**Glutamine withdrawal and TCA cycle metabolites in nuclear fractions of human H3K27M DIPG cells**

Two patient-derived H3K27M diffuse intrinsic pontine glioma lines (DIPG-IV and DIPG-XVII) were cultured in regular or glutamine-free medium. Glutamine supplies glutamate and α-ketoglutarate to the TCA cycle, and the authors report that these cells depend on it for survival. Metabolites were measured by GC-MS in a nuclear fraction.

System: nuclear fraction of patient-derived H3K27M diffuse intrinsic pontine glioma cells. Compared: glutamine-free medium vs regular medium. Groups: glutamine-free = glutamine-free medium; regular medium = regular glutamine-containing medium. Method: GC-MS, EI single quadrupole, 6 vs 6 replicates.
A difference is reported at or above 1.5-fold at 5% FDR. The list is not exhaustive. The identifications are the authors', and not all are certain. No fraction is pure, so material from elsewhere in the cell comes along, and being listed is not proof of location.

Of 8 compounds tested, none was higher and 6 lower in “glutamine-free” than in “regular medium”.

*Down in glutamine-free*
• Succinic acid	3.9-fold
• Aspartic acid	3.7-fold
• Isocitric acid	3.4-fold
• Malic acid	2.4-fold
• Glutamic acid	2.4-fold
• Citric acid	2.2-fold

Every listed metabolite fell without glutamine. Succinate, aspartate and isocitrate dropped most, and glutamate fell too, as expected when its precursor is removed. Because small metabolites pass through nuclear pores and fractions are crude, these changes likely mirror the whole cell. The replicates come from only two cell lines.